== KIAA1671 Uncharacterized protein KIAA1671 in Homo sapiens [Q9BY89] (entries 1 to 255 of 511) ==

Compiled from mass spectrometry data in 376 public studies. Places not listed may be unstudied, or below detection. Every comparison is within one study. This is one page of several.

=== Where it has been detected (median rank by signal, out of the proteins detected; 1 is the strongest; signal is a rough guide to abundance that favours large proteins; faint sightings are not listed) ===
QH cells — no. 330 of 3500 (1 study)
colon cancer cells — no. 580 of 6100 (1 study)
cultured breast cell line — no. 660 of 6900 (1 study)
urothelial cells — no. 830 of 7500 (1 study)
urothelial cells (Homo sapiens with BK polyomavirus) — no. 850 of 7500 (1 study)
luminal progenitor cells — no. 790 of 5800 (1 study)
anterior lens capsule — no. 800 of 5500 (1 study)
SNU-C5 cells (Homo sapiens with Escherichia coli) — no. 1000 of 9100 (1 study)
SNU-C5 cells — no. 1000 of 8000 (1 study)
HEK293 Flp-In cells — no. 1100 of 8400 (1 study)
NLF cells — no. 740 of 3600 (1 study)
NBL-S cells — no. 790 of 3900 (1 study)
SW1990 cells — no. 1100 of 7000 (1 study)
Flp-In 293 cells — no. 1200 of 7700 (1 study)
renal proximal tubular epithelial cells — no. 1100 of 7500 (1 study)
renal proximal tubular epithelial cells (Homo sapiens with BK polyomavirus) — no. 1300 of 7500 (1 study)
lung microvascular endothelial cells — no. 1000 of 4600 (1 study)
mature monocyte-derived dendritic cells (Homo sapiens with human herpesvirus 1) — no. 950 of 3800 (1 study)
mature monocyte-derived dendritic cells — no. 1000 of 3800 (1 study)
monocyte-derived mature dendritic cells — no. 1000 of 3900 (1 study)
A-498 cells — no. 1400 of 7400 (1 study)
iPSC-derived retinal pigment epithelium — no. 1500 of 7600 (1 study)
Caco-2 cells — no. 1300 of 6000 (4 studies, 300 to 3500)
N/TERT-1 keratinocytes — no. 1400 of 6900 (1 study)
BT-20 cells — no. 1600 of 8100 (1 study)
monocyte-derived mature dendritic cells (Homo sapiens with Human alphaherpesvirus 1) — no. 1100 of 3900 (1 study)
mature monocyte-derived dendritic cells (Homo sapiens with human herpesvirus 2) — no. 1100 of 3800 (1 study)
monocyte-derived mature dendritic cells (Homo sapiens with Human alphaherpesvirus 2) — no. 1200 of 3900 (1 study)
HT-1080 cells — no. 1700 of 8500 (2 studies, 1600 to 1900)
D283 Med cells — no. 1800 of 9600 (1 study)
bronchial epithelial cells (Homo sapiens with Severe acute respiratory syndrome coronavirus 2) — no. 1500 of 5400 (1 study)
SCC13 cells — no. 1300 of 4400 (1 study)
articular chondrocytes — no. 1700 of 7200 (1 study)
intestinal organoid monolayers (Homo sapiens with microbial community) — no. 1600 of 6300 (1 study)
KM12C cells — no. 1700 of 6800 (1 study)
bronchial epithelial cells — no. 1500 of 5500 (1 study)
HAP1 cells — no. 1800 of 7600 (5 studies, 1300 to 5900)
hTERT RPE-1 cells — no. 1700 of 7100 (3 studies, 1600 to 2400)
bronchial epithelial cells (Homo sapiens with Severe acute respiratory syndrome-related coronavirus) — no. 1500 of 5400 (1 study)
Calu-3 cells (Homo sapiens with Severe acute respiratory syndrome coronavirus 2) — no. 1800 of 7400 (3 studies, 1800 to 2800)
HPAC cells — no. 1700 of 6100 (1 study)
aortic smooth muscle cells — no. 1600 of 5300 (1 study)
embryoid bodies — no. 1900 of 7200 (1 study)
Ewing sarcoma cells — no. 1900 of 7300 (1 study)
femoral artery — no. 1400 of 3600 (1 study)
ARPE-19 cells — no. 1900 of 6600 (2 studies, 1100 to 2700)
GSC456 glioblastoma stem cells — no. 2000 of 7000 (1 study)
intestine — no. 1100 of 2200 (1 study)
Calu-3 cells — no. 2100 of 7400 (2 studies, 1800 to 2400)
LS180 cells — no. 2600 of 11000 (1 study)
OE33 cells — no. 1700 of 4600 (2 studies, 160 to 3200)
MDA-MB-468 cells — no. 2100 of 6700 (3 studies, 1900 to 3300)
A431 cells — no. 2300 of 8000 (2 studies, 1500 to 3200)
SU.86.86 cells — no. 2300 of 7900 (1 study)
infrarenal aorta — no. 1300 of 2300 (1 study)
HaCaT cells — no. 2200 of 7100 (4 studies, 1100 to 5300)
1321N1 cells — no. 2800 of 11000 (1 study)
esophagus — no. 1800 of 4700 (2 studies, 1800 to 1900)
valve interstitial cells — no. 2500 of 7600 (1 study)
carotid artery — no. 1400 of 2200 (1 study)
Huh7 cells (Homo sapiens with MERS coronavirus) — no. 2500 of 6900 (1 study)
SH-SY5Y cells — no. 2700 of 8400 (5 studies, 980 to 4900)
prostate tumor orthograft (Homo sapiens with Mus musculus) — no. 1700 of 3100 (1 study)
Hs 578T cells — no. 2300 of 5500 (1 study)
MO3.13 cells — no. 1400 of 2000 (1 study)
MD55A3 cells — no. 2800 of 7700 (1 study)
HCCLM3 cells — no. 2400 of 5800 (1 study)
EBC-1 cells — no. 2700 of 7100 (1 study)
HBEC3-KT cells — no. 2200 of 4600 (1 study)
cerebral cortex — no. 2600 of 6200 (2 studies, 2200 to 3000)
22Rv1 cells — no. 2600 of 6200 (2 studies, 2400 to 2900)
MCF10A cells — no. 2800 of 7200 (5 studies, 2300 to 4600)
motor cortex — no. 1800 of 3000 (1 study)
skin — no. 2400 of 5200 (1 study)
Huh7 cells (Homo sapiens with SARS coronavirus) — no. 2700 of 6500 (1 study)
HaCaT cells (Homo sapiens with Human alphaherpesvirus 1) — no. 2600 of 5800 (1 study)
pancreatic cancer cell lines — no. 2000 of 3500 (1 study)
thoracic aorta — no. 2800 of 6800 (1 study)
SQ20B cells — no. 2000 of 3200 (1 study)
HCT116 cells — no. 2800 of 6500 (18 studies, middle half 2000 to 3100)
occipital artery — no. 2300 of 4200 (1 study)
KM12SM cells — no. 2800 of 6700 (1 study)
prefrontal cortex — no. 3200 of 8500 (1 study)
kidney tubulointerstitium — no. 2900 of 6800 (1 study)
tumor — no. 2800 of 6200 (1 study)
KM12 cells — no. 2600 of 5500 (2 studies, 2500 to 2800)
LM2 cells — no. 3100 of 7400 (1 study)
AsPC-1 cells — no. 2900 of 6700 (1 study)
frontal cortex — no. 2700 of 5500 (2 studies, 2400 to 3000)
MDA-MB-231 cells — no. 2900 of 6400 (13 studies, middle half 1600 to 3700)
dorsolateral prefrontal cortex — no. 2000 of 2800 (1 study)
A549 cells (Homo sapiens with Influenza A virus) — no. 3400 of 8800 (2 studies, 2500 to 4400)
PC-3 cells — no. 3200 of 7500 (4 studies, 1100 to 5800)
colorectal cancer organoids — no. 2900 of 6200 (3 studies, 1600 to 2900)
temporal artery — no. 2400 of 4200 (1 study)
KM12L4a cells — no. 2800 of 5600 (1 study)
JSQ-3 cells — no. 2100 of 3300 (1 study)
colon organoids — no. 3200 of 7500 (1 study)
dermal microvascular endothelial cells — no. 3000 of 6700 (2 studies, 2900 to 3200)
RKO cells — no. 3200 of 7100 (4 studies, 1800 to 3700)
KYSE-270 cells — no. 3400 of 8300 (1 study)
liver — no. 3100 of 6600 (4 studies, 2000 to 3700)
CA1 region of hippocampus — no. 2800 of 5300 (1 study)
mesenchymal stem cells — no. 3200 of 6800 (1 study)
lentoid bodies — no. 3600 of 8700 (1 study)
A549 cells (Homo sapiens with Simian adenovirus Y25 with Severe acute respiratory syndrome coronavirus 2) — no. 3100 of 6400 (1 study)
skin fibroblasts — no. 2500 of 4100 (1 study)
DLD-1 cells — no. 3200 of 6800 (4 studies, 1600 to 5700)
kidney tubules — no. 2800 of 5000 (1 study)
prostate cancer cells — no. 3900 of 9600 (1 study)
SiHa cells (Homo sapiens with Human papillomavirus type 16) — no. 2500 of 3900 (1 study)
EA.hy926 cells — no. 3500 of 7900 (2 studies)
Flp-In T-REx 293 cells — no. 3600 of 8300 (1 study)
glioblastoma cells — no. 3300 of 6800 (2 studies, 2400 to 4200)
iPSC-derived midbrain progenitor cells — no. 3300 of 6700 (1 study)
bladder cancer cell lines — no. 2800 of 4900 (1 study)
PSN1 cells — no. 3800 of 8900 (1 study)
ERα-CALUX cells — no. 2800 of 4700 (1 study)
induced hepatocytes — no. 3100 of 5900 (1 study)
pancreatic cancer cells — no. 3200 of 6300 (1 study)
EGI-1 cells — no. 3100 of 5800 (1 study)
kidney tubular epithelial cells — no. 4000 of 9200 (1 study)
Caco-2 cells (Homo sapiens with Severe acute respiratory syndrome coronavirus 2) — no. 3300 of 6300 (2 studies, 3100 to 3500)
induced pluripotent stem cells — no. 3700 of 7800 (9 studies, middle half 2700 to 4200)
dermal lymphatic endothelial cells — no. 2800 of 4600 (1 study)
primary hepatocytes — no. 3100 of 5400 (2 studies, 3000 to 3100)
HEK293 cells — no. 3500 of 7100 (16 studies, middle half 3200 to 4000)
hippocampus — no. 2700 of 4200 (3 studies, 2600 to 2800)
colon goblet cells — no. 3400 of 6800 (1 study)
retinal pigment epithelium — no. 3500 of 7100 (1 study)
LS1034 cells — no. 3700 of 7900 (1 study)
BT-474 cells — no. 3200 of 5800 (4 studies, 2600 to 5100)
RCC4 cells — no. 3400 of 6300 (1 study)
embryonic stem cells — no. 3800 of 8000 (4 studies, 3200 to 6200)
SUM159PT cells — no. 3400 of 6400 (3 studies, 1200 to 3500)
VL-17A cells — no. 3300 of 6100 (1 study)
enteroids — no. 3400 of 6300 (1 study)
PANC-1 cells — no. 3800 of 7800 (3 studies, 2600 to 5700)
Huh7 cells — no. 3700 of 7400 (7 studies, 2400 to 5500)
Huh7 cells (Homo sapiens with Severe acute respiratory syndrome coronavirus 2) — no. 3800 of 7600 (1 study)
A549 cells (Homo sapiens with Influenza B virus) — no. 3100 of 5300 (1 study)
gastric cancer cell lines — no. 3700 of 7500 (1 study)
hESC-derived organoids — no. 3700 of 7200 (1 study)
A549 cells — no. 3700 of 7300 (12 studies, middle half 3300 to 4100)
A549-ACE2 cells (Homo sapiens with Severe acute respiratory syndrome coronavirus 2) — no. 3300 of 5700 (2 studies, 3000 to 3600)
A549-ACE2 cells — no. 3300 of 5700 (2 studies, 3100 to 3500)
cancer cell lines — no. 3600 of 6900 (2 studies, 3500 to 3800)
NCI-H1975 cells — no. 3900 of 7900 (1 study)
synovial membrane — no. 3700 of 7000 (1 study)
NCI-H929 cells — no. 4100 of 8500 (1 study)
osteoblasts — no. 3800 of 7100 (1 study)
skeletal muscle — no. 3200 of 5100 (1 study)
endothelial cells — no. 3000 of 4300 (1 study)
OVCAR-8 cells — no. 3500 of 6000 (1 study)
HEK293T cells — no. 3900 of 7300 (15 studies, middle half 2900 to 4400)
MCF7 cells — no. 3900 of 7300 (10 studies, middle half 3000 to 4700)
NCI-H1568 cells — no. 3800 of 7200 (1 study)
transplanted colon organoids — no. 3100 of 4700 (1 study)
HT-29 cells — no. 4200 of 8300 (4 studies, 2200 to 6600)
MCF7 and T47D cells — no. 3900 of 7400 (1 study)
endothelial colony forming cells — no. 4200 of 8300 (1 study)
BT-549 cells — no. 3900 of 7000 (3 studies, 3300 to 4000)
carotid atherosclerotic plaque — no. 3100 of 4400 (1 study)
COR-L24 cells — no. 4200 of 8500 (1 study)
GP2d cells — no. 3800 of 6700 (1 study)
synovial fibroblasts — no. 3600 of 6000 (1 study)
293T cells — no. 4100 of 7600 (1 study)
SW480 cells — no. 3900 of 6900 (5 studies, 2300 to 6200)
293T cells (Homo sapiens with Severe acute respiratory syndrome coronavirus 2) — no. 4100 of 7600 (1 study)
T-REx-293 cells — no. 4500 of 8900 (1 study)
pancreas — no. 3700 of 6200 (1 study)
glioma stem cells — no. 4400 of 8500 (2 studies, 4200 to 4600)
choroid plexus organoids — no. 3800 of 6300 (1 study)
metastatic pancreatic ductal adenocarcinoma tumor — no. 4000 of 7000 (1 study)
head and neck squamous cell carcinoma tumor — no. 4600 of 9200 (1 study)
lung adenocarcinoma cells — no. 4100 of 7100 (2 studies, 2700 to 5500)
bone marrow mesenchymal stromal cells — no. 3700 of 5800 (1 study)
SK-MEL-28 cells — no. 5100 of 11000 (1 study)
1BR3-hTERT cells — no. 4200 of 7400 (1 study)
MDA-MB-231-LM2 cells — no. 3700 of 5600 (1 study)
HUVEC-CS cells — no. 3800 of 5900 (1 study)
fibroblasts (Homo sapiens with Human betaherpesvirus 5) — no. 4100 of 6900 (1 study)
iPSC-derived astrocytes — no. 4100 of 6800 (2 studies)
foreskin fibroblasts — no. 4200 of 7200 (1 study)
HepG2 cells — no. 4400 of 8000 (8 studies, middle half 3500 to 5300)
iPSC-derived neural cells — no. 4500 of 8300 (1 study)
jejunal enteroids — no. 4100 of 6700 (1 study)
U2OS cells — no. 4400 of 7600 (7 studies, 2000 to 5800)
LNCaP AI cells — no. 4100 of 6700 (1 study)
kidney endothelial cells — no. 4600 of 8500 (1 study)
LNCaP cells — no. 4700 of 8800 (1 study)
lung endothelial cells — no. 4700 of 8500 (1 study)
iPSC-derived cardiac cells — no. 4200 of 6800 (1 study)
T47D cells — no. 3900 of 5800 (2 studies, 3100 to 4700)
skin organoid epidermis — no. 4300 of 7100 (1 study)
cerebral organoids — no. 4400 of 7500 (3 studies, 3100 to 5300)
VCaP cells — no. 4300 of 7100 (1 study)
BLM cells — no. 4500 of 7700 (1 study)
lung — no. 5100 of 9800 (2 studies, 4500 to 5600)
intestinal epithelial cell monolayers — no. 3800 of 5500 (1 study)
pericytes (Homo sapiens with Severe acute respiratory syndrome coronavirus 2) — no. 4200 of 6500 (1 study)
NCI-H2030 cells — no. 4600 of 7900 (1 study)
SW620 cells — no. 4300 of 6800 (3 studies, 2400 to 4400)
PEO1 cells — no. 4100 of 6300 (1 study)
adrenal gland — no. 4100 of 6300 (1 study)
LS174T cells — no. 4000 of 6000 (1 study)
exocrine pancreas — no. 4300 of 6700 (1 study)
HUVEC — no. 4600 of 7500 (4 studies, 3100 to 5800)
aortic endothelial cells — no. 4900 of 8600 (1 study)
ovarian clear cell carcinoma cells — no. 4100 of 6100 (1 study)
kidney cortex — no. 4200 of 6200 (1 study)
pericytes (Homo sapiens with Human immunodeficiency virus 1 with Severe acute respiratory syndrome coronavirus 2) — no. 4300 of 6500 (1 study)
U-87 MG cells — no. 4800 of 7900 (2 studies, 4100 to 5500)
MFM223 and MDA-MB-231 cells — no. 4500 of 6900 (1 study)
iPSC-derived endothelial cells — no. 4500 of 6700 (1 study)
ovarian tumor — no. 5200 of 8900 (1 study)
Hep3B2.1-7 cells — no. 4500 of 6600 (1 study)
CD4+ T cells — no. 4900 of 7700 (2 studies, 4600 to 5200)
cardiac endothelial cells — no. 5100 of 8400 (1 study)
NB1 cells — no. 5100 of 8300 (2 studies, 3900 to 6300)
pericytes — no. 4500 of 6500 (1 study)
SNU-423 cells — no. 4600 of 6600 (1 study)
OECM-1 cells — no. 4600 of 6700 (1 study)
pancreatic neuroendocrine neoplasm — no. 4700 of 7000 (1 study)
MEL202 R625G-DEG cells — no. 5100 of 7900 (1 study)
brain endothelial cells — no. 5400 of 8500 (1 study)
colorectal tumor — no. 5800 of 10000 (1 study)
GAMG cells — no. 5000 of 7400 (1 study)
OVCAR-3 cells — no. 5500 of 8700 (2 studies, 4800 to 6200)
SK-MEL-2 cells — no. 5400 of 8000 (1 study)
Mast97 cells — no. 5700 of 8700 (1 study)
liver endothelial cells — no. 5700 of 8400 (1 study)
KCNR cells — no. 5800 of 8700 (1 study)
mammary xenograft tumor (Homo sapiens with Mus musculus) — no. 5700 of 8100 (1 study)
cultured cancer cells — no. 5800 of 8300 (1 study)
MAST109 cells — no. 6100 of 8700 (1 study)
NCI-H660 cells — no. 6500 of 9500 (1 study)

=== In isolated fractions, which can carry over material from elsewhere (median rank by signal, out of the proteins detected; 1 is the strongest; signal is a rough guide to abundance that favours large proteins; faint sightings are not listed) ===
aorta, anion exchange late peak — no. 130 of 1700 (1 study)
hippocampus, lysis buffer extract — no. 280 of 4300 (1 study)
hippocampus, RIPA buffer extract — no. 360 of 4200 (1 study)
Huh7 cells, nucleus — no. 860 of 4200 (1 study)
A549 cells, early endosomes (Homo sapiens with Influenza A virus) — no. 1300 of 7400 (1 study)
HEK293 cells, nucleoplasm — no. 1200 of 4000 (1 study)
HEK293 cells, chromatin — no. 1200 of 4500 (1 study)

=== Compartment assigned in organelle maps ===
nucleus — U2OS cells, NCI-H1568 cells, NCI-H2009 cells
nucleosol — HCC827 cells

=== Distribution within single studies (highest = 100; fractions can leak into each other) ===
esophagus cancer cell lines 100, autonomic ganglia cancer cell lines 93, biliary tract cancer cell lines 92, kidney cancer cell lines 91, down to haematopoietic and lymphoid cancer cell lines 13
HCC1954 cells 100, HCC70 cells 98, HCC1937 cells 94, HCC1187 cells 59, down to LCC2 cells 51
HCC1419 cells 100, HCC1143 cells 72, BT-20 cells 57, HCC38 cells 56, down to SUM149PT cells 30
HCC1937 cells 100, MDA-MB-468 cells 77, MDA-MB-453 cells 74, MDA-MB-231 cells 68, down to SUM185PE cells 51
induced pluripotent stem cells 100, embryoid bodies 99, foreskin fibroblasts 36
SU.86.86 cells 100, KYSE-270 cells 48, COR-L24 cells 27, TT cells 4
CAL-33 cells 100, SK-N-AS cells 90, HEK293T cells 56, Jurkat cells 20
HCT116 cells 100, RPE1 cells 94, U2OS cells 65, HEK293T cells 52
A431 cells 100, NCI-H1975 cells 63, BLM cells 43, NCI-H2030 cells 41, down to SK-MEL-147 cells 12